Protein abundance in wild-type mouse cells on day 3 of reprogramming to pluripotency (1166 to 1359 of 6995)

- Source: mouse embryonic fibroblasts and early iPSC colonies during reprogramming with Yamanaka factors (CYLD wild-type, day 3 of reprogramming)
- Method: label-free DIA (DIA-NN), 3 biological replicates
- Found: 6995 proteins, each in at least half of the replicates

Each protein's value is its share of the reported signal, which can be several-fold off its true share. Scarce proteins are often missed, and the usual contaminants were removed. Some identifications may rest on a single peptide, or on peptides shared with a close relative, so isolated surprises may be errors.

{"gene": "Ncapd2", "name": "Condensin complex subunit 1", "amount (%)": 0.012}
{"gene": "Psmb3", "name": "Proteasome subunit beta type-3", "amount (%)": 0.012}
{"gene": "Map1s", "name": "Microtubule-associated protein 1S", "amount (%)": 0.012}
{"gene": "Ktn1", "name": "Kinectin", "amount (%)": 0.012}
{"gene": "Mrpl33", "name": "Large ribosomal subunit protein bL33m", "amount (%)": 0.012}
{"gene": "Ndrg1", "name": "Protein NDRG1", "amount (%)": 0.012}
{"gene": "Ddx52", "name": "Probable ATP-dependent RNA helicase DDX52", "amount (%)": 0.012}
{"gene": "Txlna", "name": "Alpha-taxilin", "amount (%)": 0.012}
{"gene": "Rfc3", "name": "Replication factor C subunit 3", "amount (%)": 0.012}
{"gene": "Ciao1", "name": "Probable cytosolic iron-sulfur protein assembly protein CIAO1", "amount (%)": 0.012}
{"gene": "Mta1/Mta3/Mta2", "name": "Metastasis-associated protein MTA1", "amount (%)": 0.012}
{"gene": "Rbx1", "name": "E3 ubiquitin-protein ligase RBX1", "amount (%)": 0.012}
{"gene": "Pgm3", "name": "Phosphoacetylglucosamine mutase", "amount (%)": 0.012}
{"gene": "Ddx10", "name": "Probable ATP-dependent RNA helicase DDX10", "amount (%)": 0.012}
{"gene": "Psmg3", "name": "Proteasome assembly chaperone 3", "amount (%)": 0.012}
{"gene": "Dnajc2", "name": "DnaJ homolog subfamily C member 2", "amount (%)": 0.012}
{"gene": "Tsn", "name": "Translin", "amount (%)": 0.012}
{"gene": "Frem1", "name": "FRAS1-related extracellular matrix protein 1", "amount (%)": 0.012}
{"gene": "Plxnb2", "name": "Plexin-B2", "amount (%)": 0.012}
{"gene": "Pop1", "name": "Processing of 1, ribonuclease P/MRP family, (S. cerevisiae)", "amount (%)": 0.012}
{"gene": "Carhsp1", "name": "Calcium-regulated heat stable protein 1", "amount (%)": 0.012}
{"gene": "Plcb3", "name": "1-phosphatidylinositol 4,5-bisphosphate phosphodiesterase beta-3", "amount (%)": 0.012}
{"gene": "Itm2b", "name": "Integral membrane protein 2B", "amount (%)": 0.012}
{"gene": "Mri1", "name": "Methylthioribose-1-phosphate isomerase", "amount (%)": 0.012}
{"gene": "Aldh2", "name": "Aldehyde dehydrogenase, mitochondrial", "amount (%)": 0.012}
{"gene": "Nt5dc3", "name": "5'-nucleotidase domain-containing protein 3", "amount (%)": 0.012}
{"gene": "Nop14", "name": "Nucleolar protein 14", "amount (%)": 0.012}
{"gene": "Hspa14", "name": "Heat shock 70 kDa protein 14", "amount (%)": 0.012}
{"gene": "Atp6v1b2", "name": "V-type proton ATPase subunit B, brain isoform", "amount (%)": 0.012}
{"gene": "Rcc1", "name": "Regulator of chromosome condensation", "amount (%)": 0.012}
{"gene": "Stx18", "name": "Syntaxin-18", "amount (%)": 0.012}
{"gene": "Dnttip2", "name": "Deoxynucleotidyltransferase terminal-interacting protein 2", "amount (%)": 0.012}
{"gene": "Rab5c", "name": "Ras-related protein Rab-5C", "amount (%)": 0.012}
{"gene": "Myof", "name": "Myoferlin", "amount (%)": 0.012}
{"gene": "Snx5", "name": "Sorting nexin-5", "amount (%)": 0.012}
{"gene": "Elac2", "name": "Zinc phosphodiesterase ELAC protein 2", "amount (%)": 0.012}
{"gene": "Cul1", "name": "Cullin-1", "amount (%)": 0.012}
{"gene": "Emc1", "name": "ER membrane protein complex subunit 1", "amount (%)": 0.012}
{"gene": "Tia1/Tial1", "name": "Cytotoxic granule associated RNA binding protein TIA1", "amount (%)": 0.012}
{"gene": "Ppp1r12a", "name": "Protein phosphatase 1 regulatory subunit 12A", "amount (%)": 0.012}
{"gene": "Stmn1/Stmn2", "name": "Stathmin", "amount (%)": 0.012}
{"gene": "Ewsr1", "name": "RNA-binding protein EWS", "amount (%)": 0.012}
{"gene": "Rab1b", "name": "Ras-related protein Rab-1B", "amount (%)": 0.012}
{"gene": "Aifm1", "name": "Apoptosis-inducing factor 1, mitochondrial", "amount (%)": 0.012}
{"gene": "Hprt1", "name": "Hypoxanthine-guanine phosphoribosyltransferase", "amount (%)": 0.012}
{"gene": "FAM120A", "name": "Constitutive coactivator of PPAR-gamma-like protein 1", "amount (%)": 0.012}
{"gene": "Rab10", "name": "Ras-related protein Rab-10", "amount (%)": 0.012}
{"gene": "Ripk3", "name": "Receptor-interacting serine/threonine-protein kinase 3", "amount (%)": 0.012}
{"gene": "Rbm17", "name": "Splicing factor 45", "amount (%)": 0.012}
{"gene": "Banf1", "name": "Barrier-to-autointegration factor", "amount (%)": 0.012}
{"gene": "Txndc12", "name": "Thioredoxin domain-containing protein 12", "amount (%)": 0.012}
{"gene": "Ddx56", "name": "Probable ATP-dependent RNA helicase DDX56", "amount (%)": 0.012}
{"gene": "Itga5", "name": "Integrin alpha-5", "amount (%)": 0.012}
{"gene": "Wdr3", "name": "WD repeat-containing protein 3", "amount (%)": 0.012}
{"gene": "Utp15", "name": "U3 small nucleolar RNA-associated protein 15 homolog", "amount (%)": 0.012}
{"gene": "Glg1", "name": "Golgi apparatus protein 1", "amount (%)": 0.012}
{"gene": "Pakap", "name": "PALM2-AKAP2 fusion protein", "amount (%)": 0.012}
{"gene": "Uhrf2/Uhrf1", "name": "E3 ubiquitin-protein ligase UHRF2", "amount (%)": 0.012}
{"gene": "Cyp4f39", "name": "Cytochrome P450, family 4, subfamily f, polypeptide 39", "amount (%)": 0.012}
{"gene": "Mad2l1", "name": "Mitotic spindle assembly checkpoint protein MAD2A", "amount (%)": 0.012}
{"gene": "Atxn2l", "name": "Ataxin-2-like protein", "amount (%)": 0.012}
{"gene": "Col6a3", "name": "Collagen, type VI, alpha 3", "amount (%)": 0.012}
{"gene": "Acot9", "name": "Acyl-coenzyme A thioesterase 9, mitochondrial", "amount (%)": 0.012}
{"gene": "Plaa", "name": "Phospholipase A-2-activating protein", "amount (%)": 0.012}
{"gene": "Hspg2", "name": "Basement membrane-specific heparan sulfate proteoglycan core protein", "amount (%)": 0.012}
{"gene": "Srp54", "name": "Signal recognition particle subunit SRP54", "amount (%)": 0.012}
{"gene": "Ndufaf1", "name": "Complex I intermediate-associated protein 30, mitochondrial", "amount (%)": 0.012}
{"gene": "Bsg", "name": "Basigin", "amount (%)": 0.012}
{"gene": "Amotl2", "name": "Angiomotin-like protein 2", "amount (%)": 0.012}
{"gene": "Gfus", "name": "GDP-L-fucose synthase", "amount (%)": 0.012}
{"gene": "Nrdc", "name": "Nardilysin", "amount (%)": 0.012}
{"gene": "Stmn2", "name": "Stathmin-2", "amount (%)": 0.012}
{"gene": "Ogdh", "name": "2-oxoglutarate dehydrogenase complex component E1", "amount (%)": 0.012}
{"gene": "Snx8", "name": "Sorting nexin-8", "amount (%)": 0.012}
{"gene": "Rrp12", "name": "RRP12-like protein", "amount (%)": 0.011}
{"gene": "Glod4", "name": "Glyoxalase domain-containing protein 4", "amount (%)": 0.011}
{"gene": "Polr2b", "name": "DNA-directed RNA polymerase II subunit RPB2", "amount (%)": 0.011}
{"gene": "Dis3", "name": "Exosome complex exonuclease RRP44", "amount (%)": 0.011}
{"gene": "Xrcc6", "name": "X-ray repair cross-complementing protein 6", "amount (%)": 0.011}
{"gene": "Esf1", "name": "ESF1 homolog", "amount (%)": 0.011}
{"gene": "Pigt", "name": "GPI-anchor transamidase component PIGT", "amount (%)": 0.011}
{"gene": "Synj2", "name": "Synaptojanin-2", "amount (%)": 0.011}
{"gene": "Rab35", "name": "Ras-related protein Rab-35", "amount (%)": 0.011}
{"gene": "Las1l", "name": "Ribosomal biogenesis protein LAS1L", "amount (%)": 0.011}
{"gene": "Sbds", "name": "Ribosome maturation protein SBDS", "amount (%)": 0.011}
{"gene": "Psmd8", "name": "26S proteasome non-ATPase regulatory subunit 8", "amount (%)": 0.011}
{"gene": "Mix23", "name": "Protein MIX23", "amount (%)": 0.011}
{"gene": "Gls", "name": "Glutaminase kidney isoform, mitochondrial", "amount (%)": 0.011}
{"gene": "Timm50", "name": "Mitochondrial import inner membrane translocase subunit TIM50", "amount (%)": 0.011}
{"gene": "Lonp1", "name": "Lon protease homolog, mitochondrial", "amount (%)": 0.011}
{"gene": "Rfc4", "name": "Replication factor C subunit 4", "amount (%)": 0.011}
{"gene": "Pdia5", "name": "Protein disulfide-isomerase A5", "amount (%)": 0.011}
{"gene": "Mak16", "name": "Protein MAK16 homolog", "amount (%)": 0.011}
{"gene": "Atxn10", "name": "Ataxin-10", "amount (%)": 0.011}
{"gene": "Nop53", "name": "Ribosome biogenesis protein NOP53", "amount (%)": 0.011}
{"gene": "Gusb", "name": "Beta-glucuronidase", "amount (%)": 0.011}
{"gene": "Por", "name": "NADPH--cytochrome P450 reductase", "amount (%)": 0.011}
{"gene": "Usp7", "name": "Ubiquitin carboxyl-terminal hydrolase 7", "amount (%)": 0.011}
{"gene": "Sympk", "name": "Symplekin", "amount (%)": 0.011}
{"gene": "Ddx42", "name": "ATP-dependent RNA helicase DDX42", "amount (%)": 0.011}
{"gene": "Rdh11", "name": "Retinol dehydrogenase 11", "amount (%)": 0.011}
{"gene": "Fads2", "name": "Acyl-CoA 6-desaturase", "amount (%)": 0.011}
{"gene": "Gsta4", "name": "Glutathione S-transferase A4", "amount (%)": 0.011}
{"gene": "Eif2b4", "name": "Translation initiation factor eIF2B subunit delta", "amount (%)": 0.011}
{"gene": "Impdh1", "name": "Inosine-5'-monophosphate dehydrogenase 1", "amount (%)": 0.011}
{"gene": "Nup98", "name": "Nuclear pore complex protein Nup98-Nup96", "amount (%)": 0.011}
{"gene": "Eif2b3", "name": "Eukaryotic translation initiation factor 2B, subunit 3", "amount (%)": 0.011}
{"gene": "Sacs", "name": "Sacsin", "amount (%)": 0.011}
{"gene": "Pdcd10", "name": "Programmed cell death protein 10", "amount (%)": 0.011}
{"gene": "Hmgn1", "name": "Non-histone chromosomal protein HMG-14", "amount (%)": 0.011}
{"gene": "Zfyve16", "name": "Zinc finger FYVE domain-containing protein 16", "amount (%)": 0.011}
{"gene": "Zranb2", "name": "Zinc finger Ran-binding domain-containing protein 2", "amount (%)": 0.011}
{"gene": "Sec14l1", "name": "SEC14-like protein 1", "amount (%)": 0.011}
{"gene": "Cnn1", "name": "Calponin-1", "amount (%)": 0.011}
{"gene": "Sh3glb2", "name": "Endophilin-B2", "amount (%)": 0.011}
{"gene": "Gtf2f2", "name": "General transcription factor IIF subunit 2", "amount (%)": 0.011}
{"gene": "Wdr26", "name": "WD repeat-containing protein 26", "amount (%)": 0.011}
{"gene": "Ssu72", "name": "RNA polymerase II subunit A C-terminal domain phosphatase SSU72", "amount (%)": 0.011}
{"gene": "Tmx1", "name": "Thioredoxin-related transmembrane protein 1", "amount (%)": 0.011}
{"gene": "Erp44", "name": "Endoplasmic reticulum resident protein 44", "amount (%)": 0.011}
{"gene": "Blmh", "name": "Bleomycin hydrolase", "amount (%)": 0.011}
{"gene": "Eif2b5", "name": "Translation initiation factor eIF2B subunit epsilon", "amount (%)": 0.011}
{"gene": "B4galnt4", "name": "N-acetyl-beta-glucosaminyl-glycoprotein 4-beta-N-acetylgalactosaminyltransferase 1", "amount (%)": 0.011}
{"gene": "Larp4", "name": "La-related protein 4", "amount (%)": 0.011}
{"gene": "Mettl16", "name": "RNA N(6)-adenosine-methyltransferase METTL16", "amount (%)": 0.011}
{"gene": "Ppp5c", "name": "Serine/threonine-protein phosphatase 5", "amount (%)": 0.011}
{"gene": "Ccdc124", "name": "Coiled-coil domain-containing protein 124", "amount (%)": 0.011}
{"gene": "Mrpl14", "name": "Large ribosomal subunit protein uL14m", "amount (%)": 0.011}
{"gene": "Agps", "name": "Alkyldihydroxyacetonephosphate synthase, peroxisomal", "amount (%)": 0.011}
{"gene": "Pqbp1", "name": "Polyglutamine-binding protein 1", "amount (%)": 0.011}
{"gene": "Golga3", "name": "Golgin subfamily A member 3", "amount (%)": 0.011}
{"gene": "Farsa", "name": "Phenylalanine--tRNA ligase alpha subunit", "amount (%)": 0.011}
{"gene": "Nup35", "name": "Nucleoporin NUP35", "amount (%)": 0.011}
{"gene": "Sfxn3", "name": "Sideroflexin-3", "amount (%)": 0.011}
{"gene": "Ube2v2", "name": "Ubiquitin-conjugating enzyme E2 variant 2", "amount (%)": 0.011}
{"gene": "Fam98a", "name": "Protein FAM98A", "amount (%)": 0.011}
{"gene": "Pacs1", "name": "Phosphofurin acidic cluster sorting protein 1", "amount (%)": 0.011}
{"gene": "Ap2a1/Ap2a2", "name": "AP-2 complex subunit alpha-1", "amount (%)": 0.011}
{"gene": "Arhgef2", "name": "Rho guanine nucleotide exchange factor 2", "amount (%)": 0.011}
{"gene": "Atp6v1e1", "name": "V-type proton ATPase subunit E 1", "amount (%)": 0.011}
{"gene": "Ranbp2", "name": "E3 SUMO-protein ligase RanBP2", "amount (%)": 0.011}
{"gene": "Trnt1", "name": "CCA tRNA nucleotidyltransferase 1, mitochondrial", "amount (%)": 0.011}
{"gene": "Ergic1", "name": "Endoplasmic reticulum-Golgi intermediate compartment protein 1", "amount (%)": 0.011}
{"gene": "Ric8a", "name": "Chaperone Ric-8A", "amount (%)": 0.011}
{"gene": "Calu", "name": "Calumenin", "amount (%)": 0.011}
{"gene": "Rhot1", "name": "Mitochondrial Rho GTPase 1", "amount (%)": 0.011}
{"gene": "Incenp", "name": "Inner centromere protein", "amount (%)": 0.011}
{"gene": "Larp1", "name": "La-related protein 1", "amount (%)": 0.011}
{"gene": "Camk2d/Camk2g", "name": "Calcium/calmodulin-dependent protein kinase type II subunit delta", "amount (%)": 0.011}
{"gene": "Snrpb2", "name": "U2 small nuclear ribonucleoprotein B''", "amount (%)": 0.011}
{"gene": "Pgm1", "name": "Phosphoglucomutase-1", "amount (%)": 0.011}
{"gene": "Lactb2", "name": "Endoribonuclease LACTB2", "amount (%)": 0.011}
{"gene": "Luc7l3", "name": "Luc7-like protein 3", "amount (%)": 0.011}
{"gene": "Oga", "name": "Protein O-GlcNAcase", "amount (%)": 0.011}
{"gene": "Dnajb11", "name": "DnaJ homolog subfamily B member 11", "amount (%)": 0.011}
{"gene": "Trim35", "name": "E3 ubiquitin-protein ligase TRIM35", "amount (%)": 0.011}
{"gene": "Upp1", "name": "Uridine phosphorylase 1", "amount (%)": 0.011}
{"gene": "Hnrnpul1", "name": "Heterogeneous nuclear ribonucleoprotein U-like protein 1", "amount (%)": 0.011}
{"gene": "Nptn", "name": "Neuroplastin", "amount (%)": 0.011}
{"gene": "Flot1", "name": "Flotillin-1", "amount (%)": 0.011}
{"gene": "Nvl", "name": "Nuclear valosin-containing protein-like", "amount (%)": 0.011}
{"gene": "Mettl1", "name": "tRNA (guanine-N(7)-)-methyltransferase", "amount (%)": 0.011}
{"gene": "Inf2", "name": "Inverted formin-2", "amount (%)": 0.011}
{"gene": "Cebpz", "name": "CCAAT/enhancer-binding protein zeta", "amount (%)": 0.011}
{"gene": "Pcmt1", "name": "Protein-L-isoaspartate(D-aspartate) O-methyltransferase", "amount (%)": 0.011}
{"gene": "Snx9", "name": "Sorting nexin-9", "amount (%)": 0.011}
{"gene": "Cdipt", "name": "CDP-diacylglycerol--inositol 3-phosphatidyltransferase", "amount (%)": 0.011}
{"gene": "Tarbp1", "name": "tRNA (guanosine(18)-2'-O)-methyltransferase TARBP1", "amount (%)": 0.011}
{"gene": "Adi1", "name": "Acireductone dioxygenase", "amount (%)": 0.011}
{"gene": "Fn1", "name": "Fibronectin", "amount (%)": 0.011}
{"gene": "Sypl1", "name": "Synaptophysin-like protein 1", "amount (%)": 0.011}
{"gene": "Prpsap1", "name": "Phosphoribosyl pyrophosphate synthase-associated protein 1", "amount (%)": 0.011}
{"gene": "Camsap1", "name": "Calmodulin-regulated spectrin-associated protein 1", "amount (%)": 0.011}
{"gene": "Nol11", "name": "Nucleolar protein 11", "amount (%)": 0.011}
{"gene": "Arglu1", "name": "Arginine and glutamate-rich protein 1", "amount (%)": 0.011}
{"gene": "Rrp1b", "name": "Ribosomal RNA processing protein 1 homolog B", "amount (%)": 0.011}
{"gene": "Ldlr", "name": "Low-density lipoprotein receptor", "amount (%)": 0.011}
{"gene": "Eif3l", "name": "Eukaryotic translation initiation factor 3 subunit L", "amount (%)": 0.011}
{"gene": "Rpl7l1", "name": "Large ribosomal subunit protein uL30-like 1", "amount (%)": 0.011}
{"gene": "Smc1a", "name": "Structural maintenance of chromosomes protein 1A", "amount (%)": 0.011}
{"gene": "Marcks", "name": "Myristoylated alanine-rich C-kinase substrate", "amount (%)": 0.011}
{"gene": "Map2k3", "name": "Dual specificity mitogen-activated protein kinase kinase 3", "amount (%)": 0.011}
{"gene": "Ssr4", "name": "Translocon-associated protein subunit delta", "amount (%)": 0.011}
{"gene": "Fbn1/Fbn2", "name": "Fibrillin-1", "amount (%)": 0.011}
{"gene": "Noc2l", "name": "Nucleolar complex protein 2 homolog", "amount (%)": 0.011}
{"gene": "Far1", "name": "Fatty acyl-CoA reductase 1", "amount (%)": 0.011}
{"gene": "Nol7", "name": "U3 small nucleolar RNA-associated protein NOL7", "amount (%)": 0.011}
{"gene": "Srrt", "name": "Serrate RNA effector molecule homolog", "amount (%)": 0.011}
{"gene": "M6pr", "name": "Cation-dependent mannose-6-phosphate receptor", "amount (%)": 0.011}
{"gene": "Esyt1", "name": "Extended synaptotagmin-1", "amount (%)": 0.011}
{"gene": "Nomo1", "name": "BOS complex subunit NOMO1", "amount (%)": 0.011}
{"gene": "Mrpl45", "name": "Large ribosomal subunit protein mL45", "amount (%)": 0.011}
{"gene": "Smc3", "name": "Structural maintenance of chromosomes protein 3", "amount (%)": 0.011}
{"gene": "Acads", "name": "Short-chain specific acyl-CoA dehydrogenase, mitochondrial", "amount (%)": 0.011}